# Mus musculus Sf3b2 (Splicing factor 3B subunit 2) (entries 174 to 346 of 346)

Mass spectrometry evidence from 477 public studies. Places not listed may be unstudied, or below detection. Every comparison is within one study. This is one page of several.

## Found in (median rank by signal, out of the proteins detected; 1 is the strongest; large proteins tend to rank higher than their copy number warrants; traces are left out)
* brain endothelial cells: rank 1200 of 3700 (6 studies, 530 to 2000)
* cerebral cortex: rank 1500 of 6300 (7 studies, 400 to 2400)
* skeletal muscle: rank 1200 of 3700 (6 studies, 500 to 1800)
* gonadal adipose tissue: rank 1600 of 6400 (1 study)
* Hoxb8-derived macrophages: rank 1400 of 5100 (2 studies, 1300 to 1600)
* subcutaneous white adipose tissue: rank 1500 of 6100 (1 study)
* Hepa 1-6 cells: rank 1500 of 6100 (2 studies, 1300 to 1800)
* rod photoreceptors: rank 640 of 1100 (1 study)
* adipose tissue: rank 1600 of 6500 (1 study)
* 3T3-L1 adipocytes: rank 1100 of 3000 (1 study)
* colon: rank 1300 of 4100 (6 studies, 730 to 1700)
* Hoxb8-derived neutrophils: rank 1300 of 3900 (1 study)
* heart: rank 1300 of 4200 (19 studies, middle half 1000 to 1600)
* hippocampus: rank 1500 of 4800 (22 studies, middle half 1100 to 2000)
* colonic mucus: rank 820 of 1500 (1 study)
* right ventricle: rank 1500 of 5000 (2 studies, 920 to 2100)
* striatum: rank 1600 of 5800 (6 studies, 1100 to 2800)
* muscle: rank 1300 of 3500 (1 study)
* liver-recruited macrophages: rank 1500 of 4600 (1 study)
* pancreas: rank 1600 of 5300 (2 studies, 1000 to 2200)
* brain: rank 1700 of 5800 (29 studies, middle half 1300 to 2000)
* tendon: rank 1100 of 2300 (1 study)
* visceral adipose tissue: rank 1800 of 6300 (2 studies, 760 to 2800)
* cortico-hippocampal neurons: rank 1500 of 4000 (1 study)
* olfactory bulb: rank 1400 of 3600 (3 studies, 1400 to 1500)
* skin: rank 1200 of 2700 (3 studies, 810 to 1300)
* aorta: rank 1600 of 4600 (2 studies, 1400 to 1800)
* splenic red pulp macrophages: rank 1900 of 6400 (1 study)
* mixed forebrain culture: rank 1400 of 3300 (1 study)
* left atrium: rank 1900 of 5500 (1 study)
* right atrium: rank 1900 of 5500 (1 study)
* thoracic aorta: rank 2300 of 7900 (1 study)
* hypothalamus: rank 2100 of 6200 (4 studies, 1700 to 2700)
* subcutaneous adipose tissue: rank 2100 of 6200 (2 studies, 1200 to 2900)
* aortic arch: rank 1100 of 1700 (1 study)
* nucleus accumbens: rank 2100 of 5400 (1 study)
* circle of Willis: rank 1800 of 4000 (1 study)
* bone marrow-derived macrophages (Mus musculus with Mycobacterium avium): rank 1400 of 2100 (1 study)
* full-grown oocytes: rank 1900 of 4200 (1 study)
* spinal cord: rank 1700 of 3400 (2 studies, 1300 to 2100)
* morula: rank 1700 of 3300 (1 study)
* brown adipose tissue: rank 2100 of 4700 (3 studies, 1100 to 2600)
* kidney (Mus musculus with Mouse kidney parvovirus): rank 1400 of 2100 (1 study)
* dentate gyrus: rank 2200 of 4700 (1 study)
* oocytes and preimplantation embryos: rank 1700 of 2600 (1 study)
* RAW264.7 cells (Mus musculus with Streptococcus suis): rank 1800 of 2800 (1 study)
* tibialis anterior muscle: rank 1900 of 3000 (1 study)
* gastrocnemius muscle: rank 2400 of 4700 (2 studies, 2200 to 2600)
* cardiomyocytes: rank 2000 of 3200 (2 studies, 260 to 3800)
* soleus muscle: rank 2500 of 5100 (2 studies, 2400 to 2700)
* cortex: rank 2400 of 4200 (3 studies, 1700 to 2600)
* quadriceps muscle: rank 2400 of 4200 (2 studies, 2000 to 2800)
* sperm: rank 2800 of 4600 (2 studies, 2600 to 2900)
* nucleus pulposus: rank 2800 of 4300 (1 study)

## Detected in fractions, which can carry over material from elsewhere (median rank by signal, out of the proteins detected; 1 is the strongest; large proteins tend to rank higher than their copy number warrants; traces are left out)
* embryonic fibroblasts, chromatin gradient fraction 2: rank 17 of 1900 (1 study)
* liver, pericentric heterochromatin: rank 28 of 2100 (1 study)
* liver, nucleus: rank 35 of 2800 (1 study)
* embryonic stem cells, nuclear extract: rank 60 of 3800 (1 study)
* brain, nucleus: rank 59 of 3100 (1 study)
* forebrain excitatory neurons, nucleus: rank 53 of 2100 (1 study)
* early differentiated embryonic stem cells, chromatin: rank 110 of 4200 (1 study)
* brain, pericentric heterochromatin: rank 94 of 2800 (1 study)
* pluripotent stem cells, chromatin: rank 150 of 5600 (1 study)
* epiblast stem cells, chromatin: rank 140 of 4000 (1 study)
* embryonic stem cells, nucleus: rank 160 of 4200 (3 studies, 110 to 760)
* embryonic stem cells, chromatin: rank 170 of 3500 (5 studies, 99 to 190)
* C2C12 cells, nucleus: rank 300 of 5800 (1 study)
* pachytene/diplotene/diakinesis spermatocytes, chromatin: rank 200 of 2000 (1 study)
* pancreas, soluble fraction: rank 290 of 4000 (1 study)
* bone marrow neutrophils, neutrophil extracellular traps: rank 360 of 4600 (1 study)
* mesothelial cells, membranes: rank 420 of 6000 (1 study)
* leptotene/zygotene spermatocytes, chromatin: rank 220 of 1700 (1 study)
* prostate dorsolateral lobe, extracellular matrix: rank 200 of 1200 (1 study)
* hepatic stellate cells, membranes: rank 360 of 3900 (1 study)
* bone marrow neutrophils, neutrophil extracellular traps (Mus musculus with SFTS virus): rank 390 of 4200 (1 study)
* induced regulatory T cells, cell surface: rank 340 of 2400 (1 study)
* small intestinal epithelial cells, membranes: rank 600 of 6400 (1 study)
* MH-S cells, extracellular vesicles: rank 500 of 4300 (1 study)
* cerebral cortex, synaptoneurosomes: rank 740 of 8600 (1 study)
* bone marrow, cytoplasm: rank 680 of 7300 (1 study)
* liver, post-nuclear supernatant: rank 530 of 3800 (1 study)
* liver, nuclear extract: rank 690 of 6500 (1 study)
* iKras PDAC cells, RNA-bound proteins (OOPS interface): rank 400 of 2200 (1 study)
* brown adipocytes, mitochondria: rank 500 of 3200 (1 study)
* bone marrow, membranes: rank 820 of 8500 (1 study)
* testis, 80S ribosomes: rank 330 of 1400 (1 study)
* kidney, nuclear extract: rank 820 of 7200 (1 study)
* J774 macrophages, light membranes: rank 580 of 3100 (1 study)
* mesothelial cells, cytosol: rank 700 of 4200 (1 study)
* iKras PDAC cells, OOPS organic phase: rank 610 of 2600 (1 study)
* stem cells, chromatin: rank 780 of 4300 (1 study)
* brain microvessels, microvascular fragments: rank 1200 of 9100 (1 study)
* gastrocnemius muscle, soluble fraction: rank 820 of 4300 (1 study)
* gonadal white adipocytes, culture medium: rank 1100 of 6900 (1 study)
* small intestinal epithelial cells, cytosol: rank 950 of 4900 (1 study)
* cortical cultures, culture medium: rank 670 of 2500 (1 study)
* cortical cultures, culture medium (Mus musculus with Human alphaherpesvirus 1): rank 730 of 2600 (1 study)
* cancer-associated fibroblasts, culture medium: rank 840 of 3400 (1 study)
* hepatic stellate cells, cytosol: rank 820 of 3100 (1 study)
* brown adipose tissue, mitochondria: rank 970 of 4300 (1 study)
* liver, extracellular matrix: rank 800 of 2800 (1 study)
* lung, nuclear extract: rank 1300 of 7400 (1 study)
* heart left ventricle, soluble fraction: rank 1000 of 3800 (1 study)
* spinal cord, insoluble fraction: rank 1100 of 3800 (1 study)
* hippocampus, cytosol: rank 2300 of 7800 (1 study)

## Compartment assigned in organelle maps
* nucleus: liver, RAW264.7 cells

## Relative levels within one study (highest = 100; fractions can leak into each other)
* liver pericentric heterochromatin 100, liver nucleus 72, brain nucleus 38, brain pericentric heterochromatin 26
* microglia 100, cultured microglia 31, BV-2 cells 27
* small intestine 100, kidney 79, liver 76, large intestine 75, down to skeletal muscle 37
* fractions of 4T1 cells: 2800 g pellet 100, large extracellular vesicles 97, small extracellular vesicles 68, blebbisomes 31, down to motile vesicles 14

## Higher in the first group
* trametinib plus nintedanib (3 days) vs untreated [secreted proteins in concentrated culture supernatant of mouse 9091 pancreatic cancer cells]: 1.8× (n=3)
* trametinib plus nintedanib (7 days) vs untreated [secreted proteins in concentrated culture supernatant of mouse 9091 pancreatic cancer cells]: 2.4× (n=3)
* PGN4.9 nanoadjuvant vs no nanoadjuvant, in IL-4-polarised macrophages [bone marrow-derived macrophages from C57BL/6 mice differentiated in culture with M-CSF]: 2.7× (n=3)
* 4 weeks high-fat diet then 4 weeks chow vs 8 weeks regular chow [epididymal visceral white adipose tissue of mice]: 2.6× (n=5)
* wild-type Citrobacter rodentium infection vs uninfected [intestinal epithelial cells isolated from the colon of mice]: 1.5× (n=2)
* unilateral ureteral obstruction vs sham operation [kidney of adult mice]: 5× (n=5)
* 4F mini-oocytes (day 21) vs in vivo fully grown oocytes [oocyte-like cells (mini-oocytes) induced in culture from mouse embryonic stem cells vs fully grown oocytes collected from ovaries of mice]: 3.2× (n=3)
* 8F mini-oocytes (day 21) vs in vivo fully grown oocytes [oocyte-like cells (mini-oocytes) induced in culture from mouse embryonic stem cells vs fully grown oocytes collected from ovaries of mice]: 1.9× (n=3)

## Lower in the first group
* low-quality vs standard-quality feeder layer, medium at 16 h [conditioned medium of lethally irradiated mouse 3T3-J2 fibroblast feeder cells]: 2.6× (n=3)
* Compound 27 Elovl1 inhibitor (5 days) vs vehicle [cytoplasmic fraction of bone marrow cells from INR leukemic mice co-cultured with bone marrow endothelial cells]: 1.6× (n=3)
* 4 weeks vs 1 week of age [brain of C57BL/6J mice]: 1.5× (n=9)
* 4 weeks vs 1 week of age [kidney of C57BL/6J mice]: 1.7× (n=10)
* postnatal day 5 vs day 2 [oocytes isolated from mouse ovaries]: 1.8× (n=6)
* postnatal day 15 vs day 10 [oocytes isolated from mouse ovaries]: 1.9× (n=6)
* beta-cell Vps41 knockout vs floxed control [pancreatic islets of female mice]: 1.6× (n=3)
* beta-cell Atg7 knockout vs littermate control [islets of Langerhans from young adult mice]: 1.3× (n=3)
* old vs young [back skin of mice]: 1.8× (n=4)

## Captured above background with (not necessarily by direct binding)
* anti-RBM5 rabbit antibody pull-down vs no-antibody control, wild type [brain tissue of wild-type and R6/2 Huntington's disease model mice, co-immunoprecipitation]: quantified only in WT RBM5 rabbit Ab (n=4)
* IRSp53-GFP pull-down vs GFP alone, both untreated [anti-GFP pull-downs from mouse CAD cells]: quantified only in IRSp53 untreated (n=5)
* anti-GR pull-down vs IgG pull-down, in wild-type cells [anti-GR ChIP pull-downs from mouse embryonic fibroblasts]: quantified only in wild-type GR (n=3)
* mTurbo-RBM7 (10 min biotin) vs untagged cells (10 min biotin) [streptavidin pull-downs from mouse embryonic stem cells]: quantified only in RBM7 10 min (n=3)
* KLF5 antibody pull-down vs IgG control [anti-KLF5 and control IgG immunoprecipitations from mouse E14 embryonic stem cells]: quantified only in ESC KLF5 (n=3)
* HRP-coated E. coli phagosome labeling vs unlabeled E. coli control [phagosome lumen proximity-labeling pull-downs from immortalized mouse bone marrow-derived macrophages]: 2.4× (n=3)
* TRF2 ChIP vs IgG ChIP [ChIP pull-downs of crosslinked chromatin from mouse liver]: 3.4× (n=4)
* anti-ARGLU1 pull-down vs IgG, both vehicle-treated [RIME antibody pull-downs from mouse Neuro-2a cells]: 6× (n=2)
* EED pull-down from wild-type vs Eed knockout cells [anti-EED pull-downs from mouse trophoblast stem cells]: 2× (n=3)
* KLF5 antibody pull-down vs IgG control [anti-KLF5 and control IgG immunoprecipitations from mouse trophoblast stem cells]: quantified only in TSC KLF5 (n=3)

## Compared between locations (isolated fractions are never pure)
* MoVes vs small EVs [extracellular vesicles from mouse 4T1 breast cancer cells]: 4.5× lower (n=3)
* MoVes vs large EVs [extracellular vesicles from mouse 4T1 breast cancer cells]: 8.2× lower (n=3)
* brain capillary fraction vs whole brain lysate [Mus musculus]: 2.4× higher (n=4)
* isolated brain endothelial cells vs full brain tissue [Mus musculus]: 3.5× higher (n=4)
* cerebellum vs frontal cortex [Mus musculus]: 1.6× higher (n=8)
* kidney vs brain [Mus musculus]: 1.5× higher (n=2)
* liver vs brain [Mus musculus]: 1.7× higher (n=2)
* lung vs liver, ZT7 [Mus musculus nuclear extract]: 2.8× lower (n=3)
* TIS vs parental cell lysate [Mus musculus T-cell blasts]: 15× lower (n=3)
* exosomes vs parental cell lysate [Mus musculus T-cell blasts]: 2.3× lower (n=3)
* TIS vs parental cell lysate [Mus musculus T-cell blasts]: 4.9× lower (n=3)
* exosomes vs parental cell lysate [Mus musculus T-cell blasts]: 4.3× lower (n=3)

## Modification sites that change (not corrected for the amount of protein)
* S290 phosphorylation (Q3UJB0): MEK inhibitor vs DMSO [mouse Ba/F3 pro-B cells expressing JAK2 V617F]: 1.7× higher (n=4)
* S290 phosphorylation (UID118114): 1 Gy X-rays vs unirradiated, 5 min after irradiation [mouse IB10 embryonic stem cells]: 2× higher (n=6)
* S290 phosphorylation (Q3UJB0): 32 °C vs 37 °C, both in 350 mOsm/l medium [quiescent primary lung fibroblasts from mice, grown to confluence in culture]: 2.3× lower (n=2)
* S292 phosphorylation (Q3UJB0): chronic insulin vs untreated, both insulin-stimulated [mouse 3T3-L1 adipocytes differentiated in culture]: 2.5× higher (n=4)
* S292 phosphorylation (UID118115): 1 Gy X-rays vs unirradiated, 5 min after irradiation [mouse IB10 embryonic stem cells]: 1.9× higher (n=6)
* S292 phosphorylation (Q3UJB0): 32 °C vs 37 °C, both in 350 mOsm/l medium [quiescent primary lung fibroblasts from mice, grown to confluence in culture]: 1.4× lower (n=2)
* S326 phosphorylation (Q3UJB0): 72 h of epiblast-like cell induction vs untreated [mouse embryonic stem cells (E14TG2a) differentiated towards epiblast-like cells]: 4.4× higher (n=4)
* S326 phosphorylation (Q3UJB0): 1-NM-PP1 vs DMSO pretreatment, both with 4OHT induction [Erk1-knockout, Erk2-null mouse embryonic stem cells expressing analogue-sensitive Erk2 Q103A and inducible cRAF-ErT2]: 2.8× lower (n=3)
* S326 phosphorylation (Q3UJB0): pilocarpine-induced status epilepticus vs mock treatment, both 4 h after, diazepam given to both [hippocampus of adult male C57BL/6N mice]: 3.7× higher (n=4)
* S327 phosphorylation (Q3UJB0): 1-NM-PP1 vs DMSO pretreatment, both with 4OHT induction [Erk1-knockout, Erk2-null mouse embryonic stem cells expressing analogue-sensitive Erk2 Q103A and inducible cRAF-ErT2]: 3.7× lower (n=3)
* S327 phosphorylation (Q3UJB0): pilocarpine-induced status epilepticus vs mock treatment, both 4 h after, diazepam given to both [hippocampus of adult male C57BL/6N mice]: 2.7× higher (n=4)
* S327 phosphorylation (Q3UJB0): pilocarpine-induced status epilepticus vs mock treatment, both 24 h after, diazepam given to both [hippocampus of adult male C57BL/6N mice]: 1.5× higher (n=4)
* S329 phosphorylation (Q3UJB0): 4OHT induction of cRAF-ErT2 (2 h) vs non-induced, both with DMSO [Erk1-knockout, Erk2-null mouse embryonic stem cells expressing analogue-sensitive Erk2 Q103A and inducible cRAF-ErT2]: 1.8× higher (n=3)
* S329 phosphorylation (Q3UJB0): pilocarpine-induced status epilepticus vs mock treatment, both 4 h after, diazepam given to both [hippocampus of adult male C57BL/6N mice]: 3.8× higher (n=4)
* S329 phosphorylation (Q3UJB0): pilocarpine-induced status epilepticus vs mock treatment, both 24 h after, diazepam given to both [hippocampus of adult male C57BL/6N mice]: 1.4× higher (n=4)
* S330 phosphorylation (Q3UJB0): JAK2 V617F vs wild-type JAK2, both untreated [mouse Ba/F3 pro-B cells expressing JAK2]: 7.9× higher (n=4)
* S330 phosphorylation (Q3UJB0): pilocarpine-induced status epilepticus vs mock treatment, both 4 h after, diazepam given to both [hippocampus of adult male C57BL/6N mice]: 3.9× higher (n=4)
* S418 and/or S419 phosphorylation (Q3UJB0): 450 mOsm/l medium vs 350 mOsm/l control, both at 37 °C [quiescent primary lung fibroblasts from mice, grown to confluence in culture]: 1.4× lower (n=2)
* S844 phosphorylation (Q3UJB0): HBSS starvation (1 h) vs fed DMEM, in ULK1-re-expressing cells [ULK1/ULK2 double knockout mouse embryonic fibroblasts]: 1.5× higher (n=5)
* T294 phosphorylation (Q3UJB0): 32 °C vs 37 °C, both in 350 mOsm/l medium [quiescent primary lung fibroblasts from mice, grown to confluence in culture]: 2.4× lower (n=2)
* T763 phosphorylation (Q3UJB0): dexamethasone vs untreated, both insulin-stimulated [mouse 3T3-L1 adipocytes differentiated in culture]: 2.2× higher (n=4)
* T763 phosphorylation (Q3UJB0): TNF vs untreated, both insulin-stimulated [mouse 3T3-L1 adipocytes differentiated in culture]: 1.7× higher (n=4)
* T763 phosphorylation (Q3UJB0): antimycin A vs untreated, both insulin-stimulated [mouse 3T3-L1 adipocytes differentiated in culture]: 1.7× higher (n=4)
* T763 phosphorylation (Q3UJB0): dexamethasone vs untreated, both unstimulated [mouse 3T3-L1 adipocytes differentiated in culture]: 2× higher (n=4)